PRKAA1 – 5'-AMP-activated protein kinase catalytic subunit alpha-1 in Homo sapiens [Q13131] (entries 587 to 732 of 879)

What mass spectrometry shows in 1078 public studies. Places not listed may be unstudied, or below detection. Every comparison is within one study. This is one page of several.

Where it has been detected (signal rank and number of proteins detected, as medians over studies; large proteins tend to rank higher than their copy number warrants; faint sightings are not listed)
Huh7 cells (Homo sapiens with Severe acute respiratory syndrome coronavirus 2)  no. 2900 of 5900 (2 studies, 2500 to 3200)
leukemic stem/progenitor cells  no. 3300 of 7800 (1 study)
CCRF-CEM cells  no. 2300 of 3600 (1 study)
BLM cells  no. 3300 of 7700 (1 study)
THP-1 cells (Homo sapiens with Semliki Forest virus)  no. 2700 of 4900 (1 study)
imBMEP-A cells  no. 2200 of 3500 (1 study)
MNT-1 cells  no. 2900 of 5800 (2 studies, 2400 to 3300)
frontal cortex  no. 2300 of 3700 (3 studies, 1700 to 3300)
A549-ACE2 cells (Homo sapiens with Severe acute respiratory syndrome coronavirus 2)  no. 2900 of 5700 (3 studies, 2700 to 3000)
KARPAS-45 cells  no. 2200 of 3400 (1 study)
SK-N-BE(2)-C cells  no. 2600 of 4700 (1 study)
HGEK-16 gingival keratinocytes (Homo sapiens with Aggregatibacter aphrophilus)  no. 2200 of 3300 (1 study)
GP2d cells  no. 3000 of 6200 (1 study)
cortical organoids  no. 2700 of 4800 (3 studies, 1900 to 2900)
MDA-MB-468 cells  no. 3100 of 6700 (3 studies, 2500 to 3500)
OCI-AML2 cells  no. 2800 of 5200 (2 studies, 2600 to 3000)
PEER cells  no. 2200 of 3400 (1 study)
MKL-1 cells (Homo sapiens with Merkel cell polyomavirus)  no. 2400 of 3900 (1 study)
head and neck squamous cell carcinoma tumor  no. 3700 of 9200 (1 study)
neuroblastoma cells  no. 2400 of 3800 (1 study)
HGEK-16 gingival keratinocytes (Homo sapiens with Aggregatibacter actinomycetemcomitans)  no. 2200 of 3300 (1 study)
stem cell-derived cerebral organoids  no. 2900 of 5600 (1 study)
RH36 cells  no. 2500 of 4300 (1 study)
HGEK-16 gingival keratinocytes  no. 2200 of 3100 (1 study)
bone marrow stromal stem cells  no. 2400 of 3700 (1 study)
HCC1937 cells  no. 2500 of 4100 (1 study)
A549-ACE2 cells  no. 2900 of 5700 (3 studies, 2800 to 3000)
SiHa cells (Homo sapiens with Human papillomavirus type 16)  no. 2400 of 3900 (1 study)
sensorimotor cortex  no. 2200 of 3200 (1 study)
bone marrow plasma cells  no. 2500 of 3900 (1 study)
colon cancer cells  no. 3100 of 6100 (1 study)
MDA-MB-415 cells  no. 2500 of 4000 (1 study)
interventricular septum  no. 2900 of 5400 (1 study)
MDA-MB-231-LM2 cells  no. 2900 of 5600 (1 study)
pheochromocytoma cells  no. 2400 of 3600 (1 study)
A549-ACE2 cells (Homo sapiens with Severe acute respiratory syndrome-related coronavirus)  no. 3000 of 5700 (1 study)
HEK293T cells (Homo sapiens with Severe acute respiratory syndrome coronavirus 2)  no. 2900 of 5200 (1 study)
cerebral cortex  no. 2900 of 5500 (4 studies, 2400 to 3400)
mobilized peripheral blood CD34+ cells  no. 3600 of 8300 (1 study)
SU.86.86 cells  no. 3500 of 7900 (1 study)
293T cells (Homo sapiens with Severe acute respiratory syndrome coronavirus 2)  no. 3500 of 7600 (1 study)
temporal lobe  no. 2400 of 3800 (1 study)
stem cell-derived islets  no. 2700 of 4700 (1 study)
SEM cells  no. 3600 of 8100 (1 study)
iPSC-derived midbrain dopaminergic neurons  no. 3300 of 6800 (2 studies)
glioblastoma stem cells  no. 2300 of 3400 (1 study)
SW48 cells  no. 2300 of 3400 (1 study)
MOLT-16 cells  no. 2300 of 3400 (1 study)
3D bone model  no. 2300 of 3300 (1 study)
CD4+ T cells  no. 3500 of 7700 (2 studies, 2900 to 4100)
HGEK-16 gingival keratinocytes (Homo sapiens with Aggregatibacter aphrophilus with Aggregatibacter actinomycetemcomitans)  no. 2300 of 3300 (1 study)
293T cells  no. 3500 of 7600 (1 study)
CD4+ CAR-T cells  no. 2900 of 5100 (1 study)
WaGa cells (Homo sapiens with Merkel cell polyomavirus)  no. 2600 of 4200 (1 study)
N/TERT-1 keratinocytes  no. 3400 of 6900 (1 study)
C3A cells  no. 2400 of 3400 (1 study)
peripheral blood AML blasts  no. 3000 of 5500 (1 study)
SK-N-BE(2) cells (Homo sapiens with Human alphaherpesvirus 3)  no. 3100 of 5600 (1 study)
induced pluripotent stem cells  no. 3600 of 7800 (11 studies, middle half 3300 to 4000)
KCNR cells  no. 3800 of 8700 (1 study)
AGS cells  no. 3000 of 5300 (3 studies, 2900 to 4100)
embryoid bodies  no. 3500 of 7200 (1 study)
HEK293 Flp-In cells  no. 3800 of 8400 (1 study)
dentate gyrus  no. 2900 of 4900 (1 study)
SK-BR-3 cells  no. 3200 of 5700 (2 studies, 2800 to 3600)
mammary epithelial and breast cancer cell lines  no. 2800 of 4300 (1 study)
iPSC-derived neural cells  no. 3900 of 8300 (1 study)
double-positive cells  no. 3300 of 5800 (1 study)
Mast97 cells  no. 4100 of 8700 (1 study)
germinal vesicle oocytes  no. 3400 of 6000 (1 study)
Huh7 xenograft tumor (Homo sapiens with Mus musculus)  no. 3000 of 4400 (1 study)
neurons  no. 3400 of 5800 (1 study)
HepAD38 cells  no. 3000 of 4400 (1 study)
embryonic stem cells  no. 4200 of 8100 (4 studies, 3400 to 4500)
MAST109 cells  no. 4300 of 8700 (1 study)
pluripotent stem cells  no. 3500 of 5600 (1 study)
Burkitt lymphoma tumor  no. 3300 of 4900 (1 study)
differentiated neural progenitor cells  no. 3700 of 5900 (1 study)
JeKo-1 cells  no. 3600 of 5500 (1 study)
mammary xenograft tumor (Homo sapiens with Mus musculus)  no. 4600 of 8100 (1 study)
iPSC-derived midbrain progenitor cells  no. 4300 of 6700 (1 study)

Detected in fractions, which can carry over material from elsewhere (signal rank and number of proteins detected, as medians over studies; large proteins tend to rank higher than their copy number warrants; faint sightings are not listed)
brain white matter, myelin  no. 290 of 4600 (1 study)
fibroblasts, cytosol  no. 550 of 6100 (1 study)
fibroblasts, cytosol (Homo sapiens with Murine respirovirus)  no. 660 of 5900 (1 study)
LAPC-4 cells, extracellular vesicles  no. 660 of 5600 (1 study)
metastatic melanoma tissue, extracellular vesicles  no. 730 of 6000 (1 study)
Jurkat cells, extracellular vesicles  no. 830 of 4600 (1 study)
foreskin fibroblasts, cytoplasm  no. 980 of 5900 (1 study)
HEK293 cells, polysome fractions 9-10  no. 700 of 2900 (1 study)
engineered vascular tissue, ECM-enriched extract (guanidine)  no. 1200 of 7800 (1 study)
liver, microsomes  no. 880 of 3800 (1 study)
engineered vascular tissue, soluble extract  no. 1400 of 8100 (1 study)
liver, low-speed pellet  no. 950 of 3600 (1 study)
cerebral cortex, microvessels  no. 1300 of 6100 (1 study)
cerebral cortex, synaptoneurosomes  no. 1200 of 5400 (1 study)
Huh7 cells, cytoplasm  no. 1300 of 5700 (1 study)
K562 cells, NP-40-soluble fraction  no. 1300 of 5400 (1 study)
BLaER1 cells, chromatin  no. 1200 of 4800 (1 study)
retinal pigment epithelium, mitochondria-enriched fraction  no. 1100 of 4100 (1 study)
fibroblasts, organelles (Homo sapiens with Murine respirovirus)  no. 1500 of 6700 (1 study)
IMR-90 cells, insoluble fraction  no. 1600 of 7300 (1 study)
fibroblasts, organelles  no. 1600 of 6700 (1 study)
spinal cord, synaptoneurosomes  no. 1500 of 5500 (1 study)
angular gyrus, sarkosyl-insoluble fraction  no. 2000 of 7500 (1 study)

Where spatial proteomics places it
cytosol  HEK293 cells, SGBS preadipocytes, THP-1 cells, iNeurons, A549 cells
cytoplasm  MRC-5 cells, fibroblasts

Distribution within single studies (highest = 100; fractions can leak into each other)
hepatocytes 100, hepatic stellate cells 23, Kupffer cells 22, liver sinusoidal endothelial cells 19
foreskin fibroblasts 100, induced pluripotent stem cells 30, embryoid bodies 28
HT-29 cells 100, RKO cells 72, induced pluripotent stem cells 37
foreskin fibroblasts 100, embryoid bodies 52, embryonic stem cells 38
foreskin fibroblasts 100, embryoid bodies 49, embryonic stem cells 41
SUP-B15 cells cell surface 100, TOM-1 cells cell surface 47, SEM cells cell surface 35, EBV B lymphoblastoid cells cell surface 25, down to REH cells cell surface 21
UT-7 cells 100, HEL92.1.7 cells 93, OCI-AML5 cells 91, OCI-AML3 cells 90, down to MM6 cells 44
SK-MEL-1 cells 100, A375 cells 93, SK-MEL-3 cells 86, G-361 cells 78, down to SH-4 cells 28
TT cells 100, COR-L24 cells 78, KYSE-270 cells 56, SU.86.86 cells 36
iPSC-derived endothelial cells 100, HUVEC 86, induced pluripotent stem cells 13
fractions of trophectoderm stem cells: extracellular vesicles 100, nanovesicles 44, whole 36
SK-N-AS cells 100, Jurkat cells 72, CAL-33 cells 56, HEK293T cells 32
U2OS cells 100, RPE1 cells 59, HCT116 cells 54, HEK293T cells 40
SNU-182 cells 100, SNU-387 cells 78, Huh7 cells 73, HLF cells 70, down to HuH-6 cells 29
AsPC-1 cells 100, HPAC cells 88, PANC-1 cells 55, Panc 10.05 cells 55, down to MIA PaCa-2 cells 24
GAMG cells 100, Jurkat cells 80, A549 cells 62, U2OS cells 54, down to HepG2 cells 23
SNU-182 cells 100, SNU-387 cells 77, Huh7 cells 73, HLF cells 70, down to Huh-6 cells 30
fractions of neural stem cells: cytosol 100, whole 77, nucleus 46
MOLM-16 cells 100, K562 cells 60, NOMO-1 cells 42

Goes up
human A549 lung adenocarcinoma cells; bleomycin (60 ug/mL, 72 h) vs DMSO control: 1.5× (n=5)
human Calu-3 cells; SARS-CoV-2 infection (24 h) vs mock: 1.5× (n=3)
10-week cortical organoids differentiated from human induced pluripotent stem cells vs human induced pluripotent stem cells (UCLiOO017-A-1 line); cortical organoids (IDMA medium) vs undifferentiated iPSCs: 1.8× (n=3)
10-week cortical organoids differentiated from human induced pluripotent stem cells vs human induced pluripotent stem cells (UCLiOO017-A-1 line); cortical organoids (BrainPhys medium) vs undifferentiated iPSCs: 2.7× (n=3)
embryoid bodies differentiated from human H9 embryonic stem cells vs human H9 embryonic stem cells; embryoid body differentiation vs undifferentiated stem cells: 1.3× (n=3)
human HEK293T cells; MG132 vs DMSO in cysteine-free medium: 1.6× (n=4)
CD34-positive hematopoietic stem cells from mobilized peripheral blood of healthy donors, expanded in vitro; 14 days on 2D polystyrene vs day 0: 1.6× (n=4)
CD34-positive hematopoietic stem cells from mobilized peripheral blood of healthy donors, expanded in vitro; 14 days on 3D PDMS scaffolds vs day 0: 1.7× (n=4)
human induced pluripotent stem cells undergoing hepatogenic differentiation; day 20 of HC3X differentiation vs day 0 undifferentiated: 2.1× (n=4)
hepatic progenitor cells (day 9 of differentiation) derived from human embryonic stem cells; HNF4A DNA-binding domain deletion vs wild type, at day 9: quantified only in Day 9 DBD mutant (n=4)
human HT-1080 fibrosarcoma cells; miR-940 overexpression vs control pre-miR transfection: 1.6× (n=4)
human HT-1080 cells; PSTK knockout vs wild type: 1.8× (n=5)
human hTERT RPE-1 retinal pigment epithelial cells; ionizing radiation-induced senescence vs proliferating cells: 1.8× (n=4)
induced hepatocytes differentiated from human iPSCs in culture vs human induced pluripotent stem cells; induced hepatocytes vs iPSCs, both control: 2.1× (n=5)
human hiPSC-derived Ngn2-induced neurons vs human hiPSCs; Ngn2-induced neurons (18 days) vs hiPSCs: 2.1× (n=2)
H9 human embryonic stem cells differentiating into induced neurons by NGN2 induction; day 6 vs day 0 of neuronal differentiation: 1.6× (n=2)
H9 human embryonic stem cells differentiating into induced neurons by NGN2 induction; day 8 vs day 0 of neuronal differentiation: 1.9× (n=2)
H9 human embryonic stem cells differentiating into induced neurons by NGN2 induction; day 10 vs day 0 of neuronal differentiation: 2.2× (n=2)
H9 human embryonic stem cells differentiating into induced neurons by NGN2 induction; day 12 vs day 0 of neuronal differentiation: 2.3× (n=2)
human iPSC-derived NGN2-induced glial-free excitatory neurons (igNeurons) differentiated from iPSCs; 9 days of differentiation vs undifferentiated iPSCs: 1.7× (n=3)
human iPSC-derived NGN2-induced glial-free excitatory neurons (igNeurons) differentiated from iPSCs; day 40 neurons vs undifferentiated iPSCs: 1.9× (n=3)